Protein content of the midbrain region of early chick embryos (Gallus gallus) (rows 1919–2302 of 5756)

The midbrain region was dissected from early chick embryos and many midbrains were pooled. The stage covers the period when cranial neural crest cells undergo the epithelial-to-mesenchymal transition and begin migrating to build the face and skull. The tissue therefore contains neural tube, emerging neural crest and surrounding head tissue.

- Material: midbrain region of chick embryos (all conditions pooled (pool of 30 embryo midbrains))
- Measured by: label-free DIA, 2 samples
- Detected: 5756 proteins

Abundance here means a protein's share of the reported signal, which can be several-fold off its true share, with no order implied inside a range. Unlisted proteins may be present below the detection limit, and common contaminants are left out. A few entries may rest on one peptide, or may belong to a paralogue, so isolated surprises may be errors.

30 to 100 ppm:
Gene name,Protein
A0A1D5NXV3,Aspartate beta-hydroxylase
A0A1D5NY55,Peptidylprolyl isomerase
A0A1D5P2K7,Mediator complex subunit 23
A0A1D5P6Q6,TARBP2 subunit of RISC loading complex
A0A1D5PCK3,"ASPSCR1 tether for SLC2A4, UBX domain containing"
A0A1D5PEP2,R3H domain and coiled-coil containing 1
A0A1D5PHU1,Uncharacterized protein
A0A1D5PRQ3,Uncharacterized protein
A0A1D5PSB4,Uncharacterized protein
A0A3Q2TV85,MCM3AP_GANP domain-containing protein
A0A3Q2U2F9,Uncharacterized protein
A0A3Q2U901,XRCC1_N domain-containing protein
A0A3Q2U9M3,Ig-like domain-containing protein
A0A3Q2UD05,DNA-directed RNA polymerase
A0A3Q3AGE2,Uncharacterized protein
A0A3Q3AV59,Ig-like domain-containing protein
A0A3Q3B1L2,Prefoldin subunit 6
AAAS,Uncharacterized protein
ABCB7,Uncharacterized protein
ABCD3,Uncharacterized protein
ABHD12B,AB hydrolase-1 domain-containing protein
ABRACL,ABRA C-terminal-like protein
ACBD3,Uncharacterized protein
ACO1,Cytoplasmic aconitate hydratase
ACOT13,4HBT domain-containing protein
ACOT7,Uncharacterized protein
ACTR10,Uncharacterized protein
ADPGK,Uncharacterized protein
ADSSL1,Adenylosuccinate synthetase isozyme 1
AHCYL2,AdoHcyase_NAD domain-containing protein
AKAP1,Tudor domain-containing protein
AMPD2,AMP deaminase
APIP,Methylthioribulose-1-phosphate dehydratase
APOOL,MICOS complex subunit
ARF6,ADP-ribosylation factor 6
ARIH2,RBR-type E3 ubiquitin transferase
ARMC6,Uncharacterized protein
ARPC3,Actin-related protein 2/3 complex subunit 3
ASAH1,Ceramidase
ATAD1,AAA domain-containing protein
ATP5D,ATP synthase F1 subunit delta
ATP6V0A1,V-type proton ATPase 116 kDa subunit a 1
B9D2,RNase_PH domain-containing protein
BAK1,Uncharacterized protein
BCAR3,Fcf2 domain-containing protein
BCL9,BCL9 domain-containing protein
BNAS1,BASH/BLNK N-terminal associated protein 1
BORCS5,BLOC-1-related complex subunit 5
BRD2,Uncharacterized protein
BRD8,Bromo domain-containing protein
BYSL,Uncharacterized protein
C1H11ORF54,DUF1907 domain-containing protein
C5H14orf4,IRF-2BP1_2 domain-containing protein
C7H2ORF47,Uncharacterized protein
CAST,Calpain inhibitor
CCDC50,Coiled-coil domain-containing protein 50
CDCA8,Borealin
CDK2,Cyclin dependent kinase 2
CENPF,Uncharacterized protein
CEP131,Uncharacterized protein
CETN2,Uncharacterized protein
CHAF1B,Chromatin assembly factor 1 subunit B
CHMP6,Charged multivesicular body protein 6
CKS1B,Cyclin-dependent kinases regulatory subunit
CLASP1,Uncharacterized protein
CLINT1,ENTH domain-containing protein
CLIP2,Uncharacterized protein
CNTN2,Contactin-2
COIL,Uncharacterized protein
COL13A1,Uncharacterized protein
COPE,Coatomer subunit epsilon
CPOX,Coproporphyrinogen oxidase
CPSF4,Cleavage and polyadenylation specificity factor subunit 4
CRYZL1,PKS_ER domain-containing protein
CSTF3,Suf domain-containing protein
CTDSPL2,CTD small phosphatase-like protein 2
CTSZ,Cathepsin X
CUL1,CULLIN_2 domain-containing protein
DAG1,Dystroglycan
DBI,Acyl-CoA-binding protein
DCAF7,Uncharacterized protein
DCTN1,Dynactin subunit 1
DDAH1,Dimethylargininase
DDX10,Probable ATP-dependent RNA helicase DDX10
DDX31,Uncharacterized protein
DDX54,ATP-dependent RNA helicase
DEK,SAP domain-containing protein
DERL1,Derlin
DGCR8,DGCR8 microprocessor complex subunit
DHRS11,Dehydrogenase/reductase SDR family member 11
DMBT1L,Uncharacterized protein
DNAJA1,Uncharacterized protein
DNAJB6,DnaJ homolog subfamily B member 6
DNAJC10,DnaJ homolog subfamily C member 10
DNAJC7,J domain-containing protein
DNM1L,Dynamin-1-like protein
DPY19L1,Uncharacterized protein
E1BSR5,PWI domain-containing protein
E1BVU4,SH3 domain-binding glutamic acid-rich-like protein
ECHDC2,Uncharacterized protein
EIF2B4,Uncharacterized protein
EMC7,ER membrane protein complex subunit 7
EMC8,MPN domain-containing protein
EML4,HELP domain-containing protein
EPB41L5,Band 4.1-like protein 5
ERGIC1,Uncharacterized protein
ERI1,SAP domain-containing protein
ERLIN2,PHB domain-containing protein
ESRP1,Epithelial splicing regulatory protein 1
EXOSC10,HRDC domain-containing protein
EXOSC9,Exosome complex component RRP45
FABP5,FABP domain-containing protein
FAM134C,RETREG1-3/ARL6IP-like N-terminal reticulon-homology domain-containing protein
FAM3C,Protein FAM3C
FAM98A,Uncharacterized protein
FBLN2,Uncharacterized protein
FBXO7,F-box domain-containing protein
FIP1L1,FIP1-like 1 protein
FKBP10,Peptidylprolyl isomerase
FNBP1L,Formin-binding protein 1-like
GABPA,Uncharacterized protein
GALK1,Uncharacterized protein
GAR1,H/ACA ribonucleoprotein complex subunit
GCLC,Glutamate--cysteine ligase
GCSH,"Glycine cleavage system H protein, mitochondrial"
GET4,Golgi to ER traffic protein 4 homolog
GHITM,Uncharacterized protein
GIPC1,PDZ domain-containing protein
GLMP,Uncharacterized protein
GLO1,Lactoylglutathione lyase
GLOD4,Uncharacterized protein
GLT8D1,Uncharacterized protein
GLYR1,Cytokine-like nuclear factor N-PAC
GNAI1,Guanine nucleotide-binding protein G(i) subunit alpha-1
GNAI3,Uncharacterized protein
GNPDA1,Glucosamine-6-phosphate isomerase
GOLGA2,GOLGA2L5 domain-containing protein
GRB2,Growth factor receptor-bound protein 2
GSR,Glutathione reductase
GTF2A1,General transcription facter IIA subunit 1 variant 1
GTF2E1,Transcription initiation factor IIE subunit alpha
GTF2F2,General transcription factor IIF subunit 2
HAUS6,HAUS6_N domain-containing protein
HDDC2,5'-deoxynucleotidase HDDC2
HEATR3,Uncharacterized protein
HECTD1,HECT-type E3 ubiquitin transferase
HNRNPUL1,B30.2/SPRY domain-containing protein
HPRT1,Hypoxanthine-guanine phosphoribosyltransferase
HTATSF1,Uncharacterized protein
HUS1,Checkpoint protein
IAH1,Isoamyl acetate-hydrolyzing esterase 1 homolog
INTS14,Integrator complex subunit 14
IPO11,Importin N-terminal domain-containing protein
ITGB5,Integrin beta
KANK1,Uncharacterized protein
KDM4A,[Histone H3]-trimethyl-L-lysine(9) demethylase
KIF3A,Kinesin-like protein
KIF4,Chromosome-associated kinesin KIF4
KIF5C,Kinesin-like protein
KLHDC4,Uncharacterized protein
KPNA1,Importin subunit alpha-5
KRR1,KRR1 small subunit processome component
KRT18,IF rod domain-containing protein
LAMP1,Lysosome-associated membrane glycoprotein 1
LAMTOR3,Ragulator complex protein LAMTOR3
LANCL1,Uncharacterized protein
LARP4,HTH La-type RNA-binding domain-containing protein
LLGL1,Uncharacterized protein
LNPK,Endoplasmic reticulum junction formation protein lunapark
LOC100858626,AN1-type domain-containing protein
LOC107050018,Ribonuclease
LOC107050163,Uncharacterized protein
LOC107050261,Peroxin-19
LOC107051263,Uncharacterized protein
LOC107051531,Uncharacterized protein
LOC107057310,Protein NDRG3
LOC424430,PKS_ER domain-containing protein
LOC425607,Uncharacterized protein
LOC427439,Nipped-B protein
LOC430766,Transitional endoplasmic reticulum ATPase
LOC771811,Uncharacterized protein
LRP1,Low-density lipoprotein receptor-related protein 1
LSM1,U6 snRNA-associated Sm-like protein LSm1
LUC7L,Uncharacterized protein
LYPLA1,Abhydrolase_2 domain-containing protein
LYPLA2,Abhydrolase_2 domain-containing protein
LYRM4,Complex1_LYR_dom domain-containing protein
MAGT1,Dolichyl-diphosphooligosaccharide--protein glycosyltransferase subunit MAGT1
MCAT,PKS_AT domain-containing protein
MED20,Mediator of RNA polymerase II transcription subunit 20
MED9,Mediator of RNA polymerase II transcription subunit 9
MFF,Mitochondrial fission factor
MGME1,PDDEXK_1 domain-containing protein
MINA,Bifunctional lysine-specific demethylase and histidyl-hydroxylase
MKLN1,Uncharacterized protein
MMP15,ZnMc domain-containing protein
MORC4,CW-type domain-containing protein
MPP6,Uncharacterized protein
MRPL27,Uncharacterized protein
MRPL43,L51_S25_CI-B8 domain-containing protein
MRPL53,Uncharacterized protein
MRPL55,Uncharacterized protein
MRPS10,Ribosomal_S10 domain-containing protein
MRPS11,Uncharacterized protein
MRPS28,Uncharacterized protein
MRPS30,Uncharacterized protein
MRPS35,MRP-S28 domain-containing protein
MRPS36,Alpha-ketoglutarate dehydrogenase subunit 4
MRPS6,"28S ribosomal protein S6, mitochondrial"
MRPS6,Small ribosomal subunit protein bS6m
MRPS9,Uncharacterized protein
MT-ND4,NADH-ubiquinone oxidoreductase chain 4
MTMR9,Myotubularin phosphatase domain-containing protein
MTRF1L,RF_PROK_I domain-containing protein
NAA20,N-acetyltransferase domain-containing protein
NARFL,Fe_hyd_SSU domain-containing protein
NBR1,Uncharacterized protein
NCBP3,Nuclear cap-binding protein subunit 3
NCK1,Cytoplasmic protein
NCKIPSD,SH3 domain-containing protein
NDUFB7,Complex I-B18
NDUFS6,zf-CHCC domain-containing protein
NEMF,Uncharacterized protein
NFXL1,Uncharacterized protein
NFYB,Nuclear transcription factor Y subunit beta
NMRAL1,NmrA-like family domain-containing protein 1
NNT,Proton-translocating NAD(P)(+) transhydrogenase
NOC2L,Nucleolar complex protein 2 homolog
NOC4L,Nucleolar complex protein 4 homolog
NOL6,Nucleolar protein 6
NOL9,CLP1_P domain-containing protein
NSDHL,3Beta_HSD domain-containing protein
NT5C3A,Cytosolic 5'-nucleotidase 3A
NTPCR,Nucleoside-triphosphatase
NUDT14,Nudix hydrolase domain-containing protein
NUDT3,Nudix hydrolase domain-containing protein
NUP43,Nucleoporin 43
NUP58,Uncharacterized protein
OGFOD1,2-oxoglutarate and iron-dependent oxygenase domain-containing protein 1
OSBPL10,Oxysterol-binding protein
OSBPL9,Oxysterol-binding protein
PABPN1,RRM domain-containing protein
PAK4,Non-specific serine/threonine protein kinase
PATL1,PAT1 domain-containing protein
PBX1,Homeobox domain-containing protein
PCBP4,Uncharacterized protein
PCK2,"Phosphoenolpyruvate carboxykinase [GTP], mitochondrial"
PDIA5,Uncharacterized protein
PDK1,Protein-serine/threonine kinase
PEF1,Uncharacterized protein
PES1,Pescadillo homolog
PEX14,Peroxisomal membrane protein PEX14
PGRMC1,Membrane-associated progesterone receptor component 1
PGRMC2,Cytochrome b5 heme-binding domain-containing protein
PHF10,PHD finger protein 10
PHF5A,Uncharacterized protein
PIAS2,Uncharacterized protein
PITPNA,Uncharacterized protein
PKN2,Protein kinase C
PLCG1,Phosphoinositide phospholipase C
PLOD2,Procollagen-lysine 5-dioxygenase
PLPP1,Lipid phosphate phosphohydrolase 1
PLPP3,acidPPc domain-containing protein
PNKP,Uncharacterized protein
POGLUT1,CAP10 domain-containing protein
POGZ,Uncharacterized protein
POLA1,DNA polymerase
POLR1C,DNA-directed RNA polymerases I and III subunit RPAC1
POU2F1,"POU domain, class 2, transcription factor 1"
PPAT,Amidophosphoribosyltransferase
PPIL4,Peptidyl-prolyl cis-trans isomerase
PPM1A,PPM-type phosphatase domain-containing protein
PPWD1,PPIase cyclophilin-type domain-containing protein
PRKACB,cAMP-dependent protein kinase
PRMT7,Protein arginine N-methyltransferase 7
PRPF3,Pre-mRNA-splicing factor 3
PRPF4,SFM domain-containing protein
PRTG,Protogenin
PSME4,Uncharacterized protein
PWP2,Utp12 domain-containing protein
PYGO2,PHD-type domain-containing protein
QDPR,Uncharacterized protein
QTRT2,Queuine tRNA-ribosyltransferase accessory subunit 2
RAB10,Ras-related protein Rab-10
RAB35,Uncharacterized protein
RAB8A,Ras-related protein Rab-8A
RABGAP1,Uncharacterized protein
RANBP3,RanBD1 domain-containing protein
RASA1,Uncharacterized protein
RBM17,Splicing factor 45
RBM6,G-patch domain-containing protein
RBMS2,Uncharacterized protein
RCC1,Uncharacterized protein
RCJMB04_14a17,GM2 ganglioside activator
RDX,Radixin
RFC1,Replication factor C subunit 1
RIDA,2-iminobutanoate/2-iminopropanoate deaminase
RNF126,RING-type domain-containing protein
RNF220,RING-type domain-containing protein
ROMO1,Protein MGR2 homolog
RPL7L1,Uncharacterized protein
RPP40,Uncharacterized protein
RPS6KB1,Ribosomal protein S6 kinase
RSU1,Uncharacterized protein
SARS2,Seryl-tRNA synthetase
SART3,Uncharacterized protein
SCD,FA_desaturase domain-containing protein
SEC16A,Protein transport protein sec16
SEC63,J domain-containing protein
SF3A2,Splicing factor 3a subunit 2
SFXN2,Sidoreflexin
SIRT1,Deacetylase sirtuin-type domain-containing protein
SKIC8,Superkiller complex protein 8
SLC27A4,AMP-binding domain-containing protein
SLC30A7,Zinc transporter 7
SMAP,Small acidic protein
SMARCD1,SWIB/MDM2 domain-containing protein
SMYD4,Protein-lysine N-methyltransferase SMYD4
SNAP23,Synaptosomal-associated protein
SNX2,Sorting nexin-2
SNX3,PX domain-containing protein
SNX5,Sorting nexin
SPCS1,Microsomal signal peptidase 12 kDa subunit
SRM,PABS domain-containing protein
SRSF10,RRM domain-containing protein
SSBP1,Uncharacterized protein
STIM1,SAM domain-containing protein
STRN3,Striatin domain-containing protein
STXBP1,Syntaxin-binding protein 1
SUPT6H,Transcription elongation factor spt6
SURF2,Uncharacterized protein
TBC1D13,Rab-GAP TBC domain-containing protein
TBC1D15,Rab-GAP TBC domain-containing protein
TBL3,Utp13 domain-containing protein
TDRD3,Tudor domain-containing protein 3
TES,Testin
THOC2,THO complex subunit 2
TIAL1,Uncharacterized protein
TIAM1,Uncharacterized protein
TIMM23B,Mitochondrial import inner membrane translocase subunit TIM23
TMEM214,Uncharacterized protein
TMLHE,"Trimethyllysine dioxygenase, mitochondrial"
TMOD3,Uncharacterized protein
TPRKB,Uncharacterized protein
TRA2B,Transformer-2 beta
TRAF6,TNF receptor-associated factor
TRAPPC4,Uncharacterized protein
TRMT2A,RRM domain-containing protein
TRMT61A,tRNA (adenine(58)-N(1))-methyltransferase catalytic subunit TRMT61A
TSC2,Rap-GAP domain-containing protein
TSG101,Uncharacterized protein
TSNAX,Uncharacterized protein
TSTD1,Uncharacterized protein
TTLL8,Uncharacterized protein
TWF1,Uncharacterized protein
TWF2,Twinfilin-2
TXLNA,Uncharacterized protein
UBE2G1,UBC core domain-containing protein
UBE2R2,UBC core domain-containing protein
UBE3A,Ubiquitin-protein ligase E3A
UBQLN1,Ubiquitin-like domain-containing protein
UBR1,E3 ubiquitin-protein ligase
UBXN7,UBX domain-containing protein
URM1,Ubiquitin-related modifier 1
USP19,Uncharacterized protein
UTP14A,Uncharacterized protein
UTP18,Uncharacterized protein
VAC14,Protein VAC14 homolog
VPS25,ESCRT-II complex subunit VPS25
VPS26B,Uncharacterized protein
VPS4B,Vesicle-fusing ATPase
WDHD1,HMG box domain-containing protein
WDR82,WD repeat-containing protein 82
XPO4,Exportin-4
XPOT,Exportin-T
XRCC5,X-ray repair cross-complementing protein 5
YARS2,Tyrosine--tRNA ligase
YLPM1,Uncharacterized protein
YTHDC1,YTH domain-containing protein
ZC3H13,C3H1-type domain-containing protein
ZC3HC1,Uncharacterized protein
ZFYVE21,FYVE-type domain-containing protein
ZMYND8,Uncharacterized protein
ZNF622,Zinc finger protein 622